# Znf800 Zinc finger protein 800 in Mus musculus

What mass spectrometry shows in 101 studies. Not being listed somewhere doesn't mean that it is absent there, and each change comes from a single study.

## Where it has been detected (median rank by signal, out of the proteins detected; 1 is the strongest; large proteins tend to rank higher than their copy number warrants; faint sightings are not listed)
* brain endothelial cells	no. 1800 of 5500 (1 study)
* Th2 cells	no. 2100 of 7200 (1 study)
* lymph node T cells	no. 2200 of 7000 (1 study)
* LLC cells	no. 2000 of 5500 (1 study)
* E0771 cells	no. 2200 of 6000 (1 study)
* activated B cells	no. 2800 of 7800 (2 studies, 1600 to 4000)
* CD4+ T cells	no. 2700 of 7200 (4 studies, 2600 to 4600)
* natural killer cells	no. 2200 of 4600 (1 study)
* colon epithelium (Mus musculus with Citrobacter rodentium)	no. 2600 of 6300 (1 study)
* intestinal crypts	no. 2100 of 4100 (1 study)
* Th17 cells	no. 2600 of 6000 (1 study)
* round spermatids	no. 2700 of 6100 (2 studies, 2600 to 2800)
* naive CD4+ T cells	no. 2300 of 4200 (2 studies, 1900 to 2700)
* B cells	no. 2500 of 4700 (2 studies, 1700 to 3200)
* γδT17 cells	no. 2900 of 6100 (1 study)
* spleen B cells	no. 2800 of 5900 (2 studies, 2800 to 2900)
* colon epithelial cells	no. 3200 of 7300 (2 studies, 3200 to 3300)
* glomerulus	no. 3300 of 7400 (2 studies, 2800 to 3800)
* spinal cord macrophages	no. 3600 of 8400 (1 study)
* B16-F10 cells	no. 3400 of 7400 (1 study)
* preCFU-E bone marrow progenitors	no. 2700 of 4400 (1 study)
* NIH-3T3 cells	no. 3200 of 6200 (2 studies, 1800 to 4600)
* cortical neurons	no. 3800 of 8600 (1 study)
* naive CD8+ T cells	no. 2800 of 4700 (2 studies, 2100 to 3500)
* thymus	no. 3600 of 7900 (2 studies, 3000 to 4300)
* forebrain	no. 3600 of 7600 (1 study)
* blood progenitor cells	no. 3800 of 8300 (1 study)
* T cells	no. 3300 of 6100 (3 studies, 2600 to 4100)
* immortalized bone marrow-derived macrophages	no. 3000 of 5100 (1 study)
* hepatoma cells	no. 4000 of 8600 (1 study)
* mast cells	no. 3500 of 6600 (1 study)
* CD8+ T cells	no. 3600 of 6900 (8 studies, middle half 3400 to 4000)
* marginal zone B cells	no. 3100 of 4900 (1 study)
* splenic marginal zone B cells	no. 3100 of 4900 (1 study)
* MutuDC cells	no. 3500 of 6400 (1 study)
* J774A.1 cells	no. 3500 of 5900 (1 study)
* microglia	no. 3900 of 7400 (3 studies, 2800 to 5300)
* spleen	no. 4200 of 8100 (5 studies, 1700 to 5400)
* B16 cells	no. 3500 of 5600 (1 study)
* pancreatic cancer cells	no. 4000 of 7100 (1 study)
* kidney glomerulus	no. 4600 of 8800 (1 study)
* pancreatic cancer organoids	no. 3500 of 5100 (1 study)
* embryo head	no. 4300 of 7400 (1 study)
* cytotoxic T cells	no. 4100 of 6800 (3 studies, 3400 to 4300)
* lung adenocarcinoma cells	no. 3800 of 5500 (1 study)
* muscle stem cells	no. 4300 of 6900 (1 study)
* hematopoietic progenitor cells	no. 4300 of 6600 (1 study)
* spermatocytes	no. 4400 of 7000 (1 study)
* lung	no. 4400 of 6600 (3 studies, 2800 to 6600)
* glomeruli	no. 5400 of 9700 (1 study)
* testis	no. 4700 of 7200 (1 study)
* liver	no. 4700 of 7400 (5 studies, 2900 to 6000)
* IMG microglial cells	no. 4900 of 7700 (2 studies, 4400 to 5300)
* hepatocytes	no. 4900 of 7700 (2 studies, 4500 to 5200)
* splenic red pulp macrophages	no. 4500 of 6400 (1 study)
* Neuro-2a cells	no. 4800 of 7200 (2 studies, 4400 to 5200)
* kidney	no. 5300 of 8700 (2 studies, 4700 to 5900)
* cultured microglia	no. 4900 of 7000 (1 study)
* embryonic fibroblasts	no. 5600 of 8900 (2 studies, 5200 to 6000)
* brain	no. 6400 of 9900 (1 study)

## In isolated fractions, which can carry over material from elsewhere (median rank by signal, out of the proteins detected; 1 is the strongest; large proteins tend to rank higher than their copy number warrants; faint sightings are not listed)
* forebrain excitatory neurons, nucleus	no. 490 of 2100 (1 study)

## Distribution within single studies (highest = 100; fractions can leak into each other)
* microglia 100, cultured microglia 19, BV-2 cells 9

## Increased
* bone marrow-derived macrophages differentiated in vitro with M-CSF from C57BL/6J mice; LPS (10 ng/ml, 24 h) vs untreated: 3.1× (n=4)
* CD8 T cells from spleen of mice; Ant2 knockout vs wild type: quantified only in Ant2 knockout (n=5)
* EpCAM+ colonic epithelial cells sorted from distal colon of C57BL/6 mice; wild-type C. rodentium-attached cells (6 dpi) vs uninfected: 1.4× (n=3)
* EpCAM+ colonic epithelial cells sorted from distal colon of C57BL/6 mice; CRM12 C. rodentium-attached cells (6 dpi) vs uninfected: 1.5× (n=3)
* cultured mouse keratinocytes co-cultured with dermal fibroblasts; Foxn1 overexpression vs GFP control, both in normoxia: 1.8×
* mouse macrophages in culture; Neisseria OMVs (50 µg/mL, 24 h) vs PBS: 13× (n=3)
* macrophages differentiated in culture from mouse Hoxb8 progenitors with M-CSF; LPS (100 ng/ml, 24 h) vs untrained: 2× (n=4)
* macrophages differentiated in culture from mouse Hoxb8 progenitors with M-CSF; poly(I:C) (10 µg/ml, 24 h) vs untrained: 2.3× (n=4)
* MutuDC dendritic cell line from mouse; CpG vs mock: 2× (n=3)
* MutuDC dendritic cell line from mouse; bafilomycin A1 vs mock: 1.5× (n=3)
* sorted male germ cells from mouse testis; zygotene vs leptotene spermatocytes: 5.6× (n=3)

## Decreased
* membrane fraction of bone marrow cells from INR leukemic mice co-cultured with bone marrow endothelial cells; Compound 27 Elovl1 inhibitor (7 days) vs vehicle: 2.7× (n=3)
* cultured primary mouse mast cells; IgE, IL-4 and IL-33 vs untreated: 1.7× (n=4)
* sorted male germ cells from mouse testis; round spermatids vs late diplotene spermatocytes: 2.9× (n=3)
* small intestinal crypts of young mice; dietary restriction vs ad libitum feeding: 1.7× (n=4)

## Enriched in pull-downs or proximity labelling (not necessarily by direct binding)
* affinity pull-downs from cultured mouse cells; FUS pull-down vs control pull-down: 3.5× (n=4)
* anti-FLAG pull-downs from mouse embryonic fibroblasts; HDAC1-FLAG pull-down vs control pull-down: quantified only in HDAC1-FLAG (n=4)
* anti-FLAG pull-downs from nuclear extracts of mouse E14 embryonic stem cells; Mta3-FLAG pull-down vs untagged control pull-down: quantified only in Mta3 bait (n=3, technical repeats)
* anti-FLAG pull-downs from nuclear extracts of mouse E14 embryonic stem cells; Mta3-FLAG pull-down vs untagged control pull-down, both after Mbd3 deletion: quantified only in Mta3 bait Mbd3 deleted (n=3, technical repeats)

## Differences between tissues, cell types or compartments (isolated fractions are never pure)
* Mus musculus; isolated brain endothelial cells vs full brain tissue: quantified only in Brain endothelial cells (n=4)
* Mus musculus; pDC vs cDC2: 2× lower (n=4)

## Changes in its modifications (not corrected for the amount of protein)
* S318 phosphorylation (Q0VEE6): mouse Ba/F3 pro-B cells expressing JAK2; JAK2 V617F vs wild-type JAK2, both untreated: 4.1× lower (n=4)
* S318 phosphorylation (Q0VEE6): mouse Ba/F3 pro-B cells expressing JAK2 V617F; MEK inhibitor vs DMSO: quantified only in MEK inhibitor (n=4)
* S337 phosphorylation (Q0VEE6): mouse Ba/F3 pro-B cells expressing JAK2 V617F; Ybx1 shRNA knockdown vs non-targeting shRNA: 1.8× lower (n=4)
* S416 phosphorylation (Q0VEE6): mouse Ba/F3 pro-B cells expressing JAK2 V617F; Ybx1 shRNA knockdown vs non-targeting shRNA: 1.7× lower (n=4)
* S417 phosphorylation (Q0VEE6): mouse Ba/F3 pro-B cells expressing JAK2; ruxolitinib and EPO vs EPO alone, wild-type JAK2: 1.6× higher (n=4)
* S460 phosphorylation (Q0VEE6): mouse Ba/F3 pro-B cells expressing JAK2; JAK2 V617F vs wild-type JAK2, both untreated: 2.3× lower (n=4)
* S460 phosphorylation (Q0VEE6): mouse embryonic stem cells (E14TG2a) differentiated towards epiblast-like cells; 72 h of epiblast-like cell induction vs untreated: 3× lower (n=4)
* S593 phosphorylation (Q0VEE6): mouse Ba/F3 pro-B cells expressing JAK2; JAK2 V617F vs wild-type JAK2, both untreated: 4.7× lower (n=4)
* S593 phosphorylation (Q0VEE6): mouse Ba/F3 pro-B cells expressing JAK2; ruxolitinib and EPO vs EPO alone, wild-type JAK2: 2.3× lower (n=4)
* S645 phosphorylation (Q0VEE6): mouse Ba/F3 pro-B cells expressing JAK2 V617F; Ybx1 shRNA knockdown vs non-targeting shRNA: 1.8× lower (n=4)